## SAOUHSC_00049, AAA_12 domain-containing protein, Staphylococcus aureus [Q2G1Q4]

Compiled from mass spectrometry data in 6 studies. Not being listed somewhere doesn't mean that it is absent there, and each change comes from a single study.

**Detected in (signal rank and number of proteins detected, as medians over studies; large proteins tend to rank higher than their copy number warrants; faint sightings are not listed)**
cultured cells  #880 of 1600 (5 studies, 260 to 990)

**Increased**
monensin-resistant mutant 1 vs susceptible parent strain — Staphylococcus aureus USA300 JE2 strains grown in Mueller-Hinton broth — 1.4× (n=2)
monensin-resistant mutant 4 vs susceptible parent strain — Staphylococcus aureus USA300 JE2 strains grown in Mueller-Hinton broth — 1.3× (n=2)

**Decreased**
3.13 µM I16 vs DMSO, stationary phase — Staphylococcus aureus NCTC 8325 cultures in stationary growth phase — 1.6× (n=3)